== Protein differences between human RKO colon cancer cells and iPSCs [1-260 of 4696] ==

RKO is a poorly differentiated, fast-dividing female colorectal carcinoma line grown in serum-containing DMEM. It is compared with human induced pluripotent stem cells (line hi12) that were reprogrammed from male foreskin fibroblasts and kept on laminin-521 in defined stem cell medium.

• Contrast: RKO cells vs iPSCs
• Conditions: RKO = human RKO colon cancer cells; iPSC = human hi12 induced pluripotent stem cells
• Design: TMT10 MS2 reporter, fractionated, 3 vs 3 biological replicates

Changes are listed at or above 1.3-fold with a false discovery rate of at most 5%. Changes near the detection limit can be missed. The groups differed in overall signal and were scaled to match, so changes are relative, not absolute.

Of 7384 proteins tested, 2350 were higher and 2346 lower in “RKO” than in “iPSC”.

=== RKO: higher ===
• ZNF544, Zinc finger protein 544 — 23×, 3/3 agree
• ADIRF, Adipogenesis regulatory factor — 22×, 3/3 agree
• ZNF800, Zinc finger protein 800 — 19×, 3/3 agree
• MXRA7, Matrix-remodeling-associated protein 7 — 18×, 3/3 agree
• G0S2, G0/G1 switch protein 2 — 17×, 3/3 agree
• URM1, Ubiquitin-related modifier 1 — 17×, 3/3 agree
• TCEAL1, Transcription elongation factor A protein-like 1 — 17×, 3/3 agree
• CD274, Programmed cell death 1 ligand 1 — 17×, 3/3 agree
• CHCHD2/CHCHD2P9, Coiled-coil-helix-coiled-coil-helix domain-containing protein 2 — 16×, 3/3 agree
• IL32, Interleukin-32 — 16×, 3/3 agree
• CA13, Carbonic anhydrase 13 — 15×, 3/3 agree
• GLRX, Glutaredoxin-1 — 15×, 3/3 agree
• S100A2, Protein S100-A2 — 15×, 3/3 agree
• SLC1A4, Neutral amino acid transporter A — 15×, 3/3 agree
• ARL2BP, ADP-ribosylation factor-like protein 2-binding protein — 14×, 3/3 agree
• GALNT6, Polypeptide N-acetylgalactosaminyltransferase 6 — 14×, 3/3 agree
• S100A6, Protein S100-A6 — 13×, 3/3 agree
• IGFBP5, Insulin-like growth factor-binding protein 5 — 12×, 3/3 agree
• SLC16A3, Monocarboxylate transporter 4 — 12×, 3/3 agree
• SERPINE1, Plasminogen activator inhibitor 1 — 11×, 3/3 agree
• FYTTD1, UAP56-interacting factor — 11×, 3/3 agree
• TMEM115, Transmembrane protein 115 — 11×, 3/3 agree
• COL7A1, Collagen alpha-1(VII) chain — 11×, 3/3 agree
• GLIPR1, Glioma pathogenesis-related protein 1 — 11×, 3/3 agree
• ULBP2/RAET1L/RAET1G, UL16-binding protein 2 — 10×, 3/3 agree
• ZNF503, Zinc finger protein 503 — 10×, 3/3 agree
• UAP1, UDP-N-acetylhexosamine pyrophosphorylase — 9.9×, 3/3 agree
• ANGPTL4, Angiopoietin-related protein 4 — 9.8×, 3/3 agree
• DTNBP1, Dysbindin — 9.7×, 3/3 agree
• ODC1, Ornithine decarboxylase — 9.7×, 3/3 agree
• HGF, Hepatocyte growth factor — 9.7×, 3/3 agree
• NRGN, Neurogranin — 9.5×, 3/3 agree
• SCD5, Stearoyl-CoA desaturase 5 — 9.4×, 3/3 agree
• SETD7, Histone-lysine N-methyltransferase SETD7 — 9.4×, 3/3 agree
• MBD2, Methyl-CpG-binding domain protein 2 — 9.2×, 3/3 agree
• TRIM38, E3 ubiquitin-protein ligase TRIM38 — 9.1×, 3/3 agree
• PLAUR, Urokinase plasminogen activator surface receptor — 9.1×, 3/3 agree
• SOAT1, Sterol O-acyltransferase 1 — 9×, 3/3 agree
• NFKB1, Nuclear factor NF-kappa-B p105 subunit — 9×, 3/3 agree
• IFI16, Gamma-interferon-inducible protein 16 — 8.8×, 3/3 agree
• MLLT6, Protein AF-17 — 8.8×, 3/3 agree
• VPS37B, Vacuolar protein sorting-associated protein 37B — 8.7×, 3/3 agree
• EFNB2, Ephrin-B2 — 8.6×, 3/3 agree
• NAV3, Neuron navigator 3 — 8.5×, 3/3 agree
• NUDT19, Acyl-coenzyme A diphosphatase NUDT19 — 8.4×, 3/3 agree
• RIPOR1, Rho family-interacting cell polarization regulator 1 — 8.3×, 3/3 agree
• UPP1, Uridine phosphorylase 1 — 8.2×, 3/3 agree
• HOXB7, Homeobox protein Hox-B7 — 8.1×, 3/3 agree
• JUN, Transcription factor Jun — 8.1×, 3/3 agree
• NFIC, Nuclear factor 1 C-type — 8.1×, 3/3 agree
• FZD6, Frizzled-6 — 8.1×, 3/3 agree
• WLS, Protein wntless homolog — 8×, 3/3 agree
• LPIN1, Phosphatidate phosphatase LPIN1 — 7.9×, 3/3 agree
• SIRPA, Tyrosine-protein phosphatase non-receptor type substrate 1 — 7.9×, 3/3 agree
• CCN1, CCN family member 1 — 7.9×, 3/3 agree
• LGALS1, Galectin-1 — 7.8×, 3/3 agree
• SP100, Nuclear autoantigen Sp-100 — 7.8×, 3/3 agree
• ZNF148, Zinc finger protein 148 — 7.7×, 3/3 agree
• ETNK1, Ethanolamine kinase 1 — 7.7×, 3/3 agree
• ZEB1, Zinc finger E-box-binding homeobox 1 — 7.5×, 3/3 agree
• TSPO, Translocator protein — 7.5×, 3/3 agree
• C2CD2, C2 domain-containing protein 2 — 7.5×, 3/3 agree
• SATB2, DNA-binding protein SATB2 — 7.5×, 3/3 agree
• IFIT2, Interferon-induced protein with tetratricopeptide repeats 2 — 7.3×, 3/3 agree
• BHLHE40/BHLHE41, Class E basic helix-loop-helix protein 40 — 7.3×, 3/3 agree
• TWF1, Twinfilin-1 — 7.3×, 3/3 agree
• ERCC1, DNA excision repair protein ERCC-1 — 7.3×, 3/3 agree
• ZKSCAN1, Zinc finger protein with KRAB and SCAN domains 1 — 7.3×, 3/3 agree
• CAPN2, Calpain-2 catalytic subunit — 7.2×, 3/3 agree
• PHLDA1, Pleckstrin homology-like domain family A member 1 — 7.2×, 3/3 agree
• HSPB1, Heat shock protein beta-1 — 7.2×, 3/3 agree
• PBK, Lymphokine-activated killer T-cell-originated protein kinase — 7.1×, 3/3 agree
• USP3, Ubiquitin carboxyl-terminal hydrolase 3 — 7.1×, 3/3 agree
• TEX264, Testis-expressed protein 264 — 7×, 3/3 agree
• AP1S1, AP-1 complex subunit sigma-1A — 7×, 3/3 agree
• NCS1, Neuronal calcium sensor 1 — 6.9×, 3/3 agree
• THEM4, Acyl-coenzyme A thioesterase THEM4 — 6.9×, 3/3 agree
• KCNAB2, Voltage-gated potassium channel subunit beta-2 — 6.8×, 3/3 agree
• PTRH1, Peptidyl-tRNA hydrolase — 6.8×, 3/3 agree
• TSC22D4, TSC22 domain family protein 4 — 6.8×, 3/3 agree
• IFIT5, Interferon-induced protein with tetratricopeptide repeats 5 — 6.8×, 3/3 agree
• PLAU, Urokinase-type plasminogen activator — 6.7×, 3/3 agree
• IMPDH1, Inosine-5'-monophosphate dehydrogenase 1 — 6.7×, 3/3 agree
• ZHX1, Zinc fingers and homeoboxes protein 1 — 6.7×, 3/3 agree
• PIP4P2, Type 2 phosphatidylinositol 4,5-bisphosphate 4-phosphatase — 6.7×, 3/3 agree
• BST2, Bone marrow stromal antigen 2 — 6.6×, 3/3 agree
• LCP1, Plastin-2 — 6.6×, 3/3 agree
• HPCAL1/HPCA, Hippocalcin-like protein 1 — 6.6×, 3/3 agree
• ARHGEF28, Rho guanine nucleotide exchange factor 28 — 6.6×, 3/3 agree
• SMTN, Smoothelin — 6.5×, 3/3 agree
• S100A16, Protein S100-A16 — 6.5×, 3/3 agree
• TDRD7, Tudor domain-containing protein 7 — 6.5×, 3/3 agree
• LAMB3, Laminin subunit beta-3 — 6.4×, 3/3 agree
• CBX4, E3 SUMO-protein ligase CBX4 — 6.4×, 3/3 agree
• ACADS, Short-chain specific acyl-CoA dehydrogenase, mitochondrial — 6.4×, 3/3 agree
• SERPINB8, Serpin B8 — 6.4×, 3/3 agree
• SPRY4, Protein sprouty homolog 4 — 6.4×, 3/3 agree
• SMURF2, E3 ubiquitin-protein ligase SMURF2 — 6.4×, 3/3 agree
• SHANK1, SH3 and multiple ankyrin repeat domains protein 1 — 6.4×, 3/3 agree
• SPR, Sepiapterin reductase — 6.3×, 3/3 agree
• TRADD, Tumor necrosis factor receptor type 1-associated DEATH domain protein — 6.3×, 3/3 agree
• ZNF703, Zinc finger protein 703 — 6.2×, 3/3 agree
• UAP1L1, UDP-N-acetylhexosamine pyrophosphorylase-like protein 1 — 6.2×, 3/3 agree
• MT1E, Metallothionein-1E — 6.2×, 3/3 agree
• MACROH2A2, Core histone macro-H2A.2 — 6.2×, 3/3 agree
• AGPAT2, 1-acyl-sn-glycerol-3-phosphate acyltransferase beta — 6.2×, 3/3 agree
• ENTPD2, Ectonucleoside triphosphate diphosphohydrolase 2 — 6.1×, 3/3 agree
• PTGR3, Prostaglandin reductase 3 — 6.1×, 3/3 agree
• CMTR2, Cap-specific mRNA (nucleoside-2'-O-)-methyltransferase 2 — 6.1×, 3/3 agree
• ISG15, Ubiquitin-like protein ISG15 — 6.1×, 3/3 agree
• SP140L/SP140, Nuclear body protein SP140-like protein — 6.1×, 3/3 agree
• CAMK1, Calcium/calmodulin-dependent protein kinase type 1 — 6.1×, 3/3 agree
• GNPDA2, Glucosamine-6-phosphate deaminase 2 — 6.1×, 3/3 agree
• SMYD2, N-lysine methyltransferase SMYD2 — 6.1×, 3/3 agree
• CAST, Calpastatin — 6×, 3/3 agree
• AGPAT3, 1-acyl-sn-glycerol-3-phosphate acyltransferase gamma — 5.9×, 3/3 agree
• ULBP3, UL16-binding protein 3 — 5.9×, 3/3 agree
• CBX8, Chromobox protein homolog 8 — 5.9×, 3/3 agree
• SYK, Tyrosine-protein kinase SYK — 5.9×, 3/3 agree
• SLC7A6, Y+L amino acid transporter 2 — 5.8×, 3/3 agree
• PCBD1, Pterin-4-alpha-carbinolamine dehydratase — 5.8×, 3/3 agree
• FAS, Tumor necrosis factor receptor superfamily member 6 — 5.7×, 3/3 agree
• ME3, NADP-dependent malic enzyme, mitochondrial — 5.7×, 3/3 agree
• TIMP1, Metalloproteinase inhibitor 1 — 5.7×, 3/3 agree
• MBOAT2, Membrane-bound glycerophospholipid O-acyltransferase 2 — 5.7×, 3/3 agree
• COMMD4, COMM domain-containing protein 4 — 5.7×, 3/3 agree
• MAP1LC3C, Microtubule-associated protein 1 light chain 3 gamma — 5.7×, 3/3 agree
• RELB, Transcription factor RelB — 5.6×, 3/3 agree
• MICA, MHC class I polypeptide-related sequence A — 5.6×, 3/3 agree

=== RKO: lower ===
• LPL, Lipoprotein lipase — 130×, 2/2 agree
• SDC2, Syndecan-2 — 120×, 2/2 agree
• SYT6, Synaptotagmin-6 — 110×, 2/2 agree
• SOX15, Transcription factor SOX-15 — 94×, 3/3 agree
• FBXO2, F-box only protein 2 — 80×, 2/2 agree
• BASP1, Brain acid soluble protein 1 — 72×, 3/3 agree
• FGF2, Fibroblast growth factor 2 — 63×, 3/3 agree
• RAB6B, Ras-related protein Rab-6B — 62×, 3/3 agree
• SLC43A3, Equilibrative nucleobase transporter 1 — 62×, 3/3 agree
• TMSB15B/TMSB15A, Thymosin beta-15B — 58×, 3/3 agree
• XYLT1, Xylosyltransferase 1 — 54×, 3/3 agree
• RBPMS2, RNA-binding protein with multiple splicing 2 — 54×, 2/2 agree
• ADGRL2, Adhesion G protein-coupled receptor L2 — 50×, 2/2 agree
• SPART, Spartin — 50×, 3/3 agree
• TUBB6, Tubulin beta-6 chain — 47×, 3/3 agree
• SLC7A8, Large neutral amino acids transporter small subunit 2 — 46×, 3/3 agree
• TMEM97, Sigma intracellular receptor 2 — 45×, 3/3 agree
• VSNL1, Visinin-like protein 1 — 44×, 3/3 agree
• RPL36AL, Ribosomal protein eL42-like — 42×, 3/3 agree
• RPS4Y1, Small ribosomal subunit protein eS4, Y isoform 1 — 38×, 3/3 agree
• PNMA8A, Paraneoplastic antigen-like protein 8A — 38×, 3/3 agree
• SCARF2, Scavenger receptor class F member 2 — 36×, 3/3 agree
• L1CAM, Neural cell adhesion molecule L1 — 36×, 3/3 agree
• RUNX1T1/CBFA2T3, Protein CBFA2T1 — 36×, 3/3 agree
• CES1, Liver carboxylesterase 1 — 34×, 3/3 agree
• DDX3Y, ATP-dependent RNA helicase DDX3Y — 34×, 3/3 agree
• TRIM59, Tripartite motif-containing protein 59 — 33×, 3/3 agree
• CELF2, CUGBP Elav-like family member 2 — 33×, 3/3 agree
• GLI2, Zinc finger protein GLI2 — 32×, 3/3 agree
• SPA17, Sperm surface protein Sp17 — 32×, 2/2 agree
• HAPLN1, Hyaluronan and proteoglycan link protein 1 — 32×, 3/3 agree
• DPPA4, Developmental pluripotency-associated protein 4 — 31×, 3/3 agree
• PRKCB, Protein kinase C beta type — 31×, 3/3 agree
• CBS, Cystathionine beta-synthase — 31×, 3/3 agree
• LIN28A, Protein lin-28 homolog A — 31×, 3/3 agree
• SOX2, Transcription factor SOX-2 — 31×, 3/3 agree
• PRDM14, PR domain zinc finger protein 14 — 31×, 3/3 agree
• COL14A1, Collagen alpha-1(XIV) chain — 30×, 3/3 agree
• PRAF2, PRA1 family protein 2 — 30×, 3/3 agree
• LRAT, Lecithin retinol acyltransferase — 29×, 3/3 agree
• TUBB2B, Tubulin beta-2B chain — 29×, 3/3 agree
• QKI, KH domain-containing RNA-binding protein QKI — 28×, 3/3 agree
• MCC, Colorectal mutant cancer protein — 28×, 3/3 agree
• DNMT3B, DNA (cytosine-5)-methyltransferase 3B — 27×, 3/3 agree
• AKR1B1, Aldo-keto reductase family 1 member B1 — 27×, 3/3 agree
• HDGFL3, Hepatoma-derived growth factor-related protein 3 — 27×, 3/3 agree
• GRB7, Growth factor receptor-bound protein 7 — 27×, 3/3 agree
• ZSCAN10, Zinc finger and SCAN domain-containing protein 10 — 26×, 3/3 agree
• PTGIS, Prostacyclin synthase — 26×, 3/3 agree
• UCHL1, Ubiquitin carboxyl-terminal hydrolase isozyme L1 — 26×, 3/3 agree
• CRABP1, Cellular retinoic acid-binding protein 1 — 26×, 3/3 agree
• SCRN1, Secernin-1 — 26×, 3/3 agree
• CPS1, Carbamoyl-phosphate synthase [ammonia], mitochondrial — 26×, 3/3 agree
• SPARC, SPARC — 26×, 3/3 agree
• KLRG2, Killer cell lectin-like receptor subfamily G member 2 — 26×, 3/3 agree
• POU5F1/POU5F1B, POU domain, class 5, transcription factor 1 — 25×, 3/3 agree
• RCN3, Reticulocalbin-3 — 25×, 3/3 agree
• VLDLR, Very low-density lipoprotein receptor — 25×, 3/3 agree
• SCML2, Sex comb on midleg-like protein 2 — 25×, 3/3 agree
• SLC2A3/SLC2A14, Solute carrier family 2, facilitated glucose transporter member 3 — 25×, 3/3 agree
• L1TD1, LINE-1 type transposase domain-containing protein 1 — 25×, 3/3 agree
• MYH10, Myosin-10 — 24×, 3/3 agree
• ELOVL5, Very long chain fatty acid elongase 5 — 24×, 3/3 agree
• ZNF532, Zinc finger protein 532 — 24×, 3/3 agree
• TMEFF1, Tomoregulin-1 — 24×, 3/3 agree
• ZNF93, Zinc finger protein 93 — 24×, 3/3 agree
• ALPL, Alkaline phosphatase, tissue-nonspecific isozyme — 24×, 3/3 agree
• PAIP2B, Polyadenylate-binding protein-interacting protein 2B — 23×, 3/3 agree
• BSCL2, Seipin — 23×, 3/3 agree
• SNCA, Alpha-synuclein — 23×, 3/3 agree
• CRMP1, Dihydropyrimidinase-related protein 1 — 23×, 3/3 agree
• CHST10, Carbohydrate sulfotransferase 10 — 23×, 3/3 agree
• RCOR2, REST corepressor 2 — 23×, 3/3 agree
• SALL4, Sal-like protein 4 — 23×, 3/3 agree
• GNA14, Guanine nucleotide-binding protein subunit alpha-14 — 23×, 3/3 agree
• IGF2BP1, Insulin-like growth factor 2 mRNA-binding protein 1 — 22×, 3/3 agree
• CECR2, Chromatin remodeling regulator CECR2 — 22×, 3/3 agree
• VCAN, Versican core protein — 22×, 3/3 agree
• MT1H/MT1HL1, Metallothionein-1H — 22×, 3/3 agree
• CAMKV, CaM kinase-like vesicle-associated protein — 21×, 3/3 agree
• SOX3, Transcription factor SOX-3 — 21×, 3/3 agree
• SALL1, Sal-like protein 1 — 21×, 3/3 agree
• HLTF, Helicase-like transcription factor — 21×, 3/3 agree
• EPDR1, Mammalian ependymin-related protein 1 — 21×, 3/3 agree
• FAM124A, Protein FAM124A — 21×, 3/3 agree
• ZNF512B, Zinc finger protein 512B — 20×, 3/3 agree
• TBPL1, TATA box-binding protein-like 1 — 20×, 3/3 agree
• CGNL1, Cingulin-like protein 1 — 20×, 3/3 agree
• MAP1B, Microtubule-associated protein 1B — 20×, 3/3 agree
• FABP7, Fatty acid-binding protein, brain — 20×, 3/3 agree
• HSPA2, Heat shock-related 70 kDa protein 2 — 20×, 3/3 agree
• ACAP1, Arf-GAP with coiled-coil, ANK repeat and PH domain-containing protein 1 — 20×, 3/3 agree
• PEG10, Retrotransposon-derived protein PEG10 — 19×, 3/3 agree
• VPS35L, VPS35 endosomal protein-sorting factor-like — 19×, 3/3 agree
• NLGN4X/NLGN4Y, Neuroligin-4, X-linked — 19×, 3/3 agree
• CLDN6, Claudin-6 — 19×, 3/3 agree
• GPM6B, Glycoprotein M6B — 19×, 3/3 agree
• FABP3, Fatty acid-binding protein, heart — 19×, 3/3 agree
• MARK1, Serine/threonine-protein kinase MARK1 — 19×, 2/2 agree
• COL26A1, Collagen alpha-1(XXVI) chain — 19×, 3/3 agree
• TRIM6, Tripartite motif-containing protein 6 — 18×, 3/3 agree
• TCEAL8, Transcription elongation factor A protein-like 8 — 18×, 3/3 agree
• BCAT1, Branched-chain-amino-acid aminotransferase, cytosolic — 18×, 3/3 agree
• ZNF423, Zinc finger protein 423 — 18×, 3/3 agree
• TRIM71, E3 ubiquitin-protein ligase TRIM71 — 18×, 3/3 agree
• MCAM, Cell surface glycoprotein MUC18 — 18×, 3/3 agree
• RAB39A, Ras-related protein Rab-39A — 18×, 3/3 agree
• GJC1, Gap junction gamma-1 protein — 17×, 3/3 agree
• ARMCX2, Armadillo repeat-containing X-linked protein 2 — 17×, 3/3 agree
• HAPLN3, Hyaluronan and proteoglycan link protein 3 — 17×, 3/3 agree
• ROR1, Inactive tyrosine-protein kinase transmembrane receptor ROR1 — 17×, 3/3 agree
• RDX, Radixin — 17×, 3/3 agree
• LRRN1, Leucine-rich repeat neuronal protein 1 — 17×, 3/3 agree
• FSD1, Fibronectin type III and SPRY domain-containing protein 1 — 17×, 3/3 agree
• SALL2, Sal-like protein 2 — 17×, 3/3 agree
• CXADR, Coxsackievirus and adenovirus receptor — 16×, 3/3 agree
• PIPOX, Peroxisomal sarcosine oxidase — 16×, 3/3 agree
• KRT7, Keratin, type II cytoskeletal 7 — 16×, 3/3 agree
• HMMR, Hyaluronan mediated motility receptor — 16×, 3/3 agree
• ARMCX1, Armadillo repeat-containing X-linked protein 1 — 16×, 3/3 agree
• GRHL2, Grainyhead-like protein 2 homolog — 16×, 3/3 agree
• FADS2, Acyl-CoA 6-desaturase — 16×, 3/3 agree
• SV2A, Synaptic vesicle glycoprotein 2A — 16×, 3/3 agree
• KCTD14, BTB/POZ domain-containing protein KCTD14 — 16×, 3/3 agree
• SH3GL3, Endophilin-A3 — 16×, 3/3 agree
• RAB39B, Ras-related protein Rab-39B — 16×, 3/3 agree
• CDH2, Cadherin-2 — 16×, 3/3 agree
• KHDRBS3, KH domain-containing, RNA-binding, signal transduction-associated protein 3 — 15×, 3/3 agree
• MYEF2, Myelin expression factor 2 — 15×, 3/3 agree
• ADD2, Beta-adducin — 15×, 3/3 agree

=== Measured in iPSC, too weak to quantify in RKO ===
• NID2, Nidogen-2 — 3/3 replicates

Proteins higher in the iPSCs include SOX15, FGF2, L1CAM and lipoprotein lipase, while RKO cells show more PD-L1 (CD274), interleukin-32, S100A6 and plasminogen activator inhibitor 1. The Y-linked RPS4Y1 and DDX3Y are far lower in RKO because that line is female. The two cell types also differ in medium, substrate and cancer genotype, so not every difference reflects pluripotency.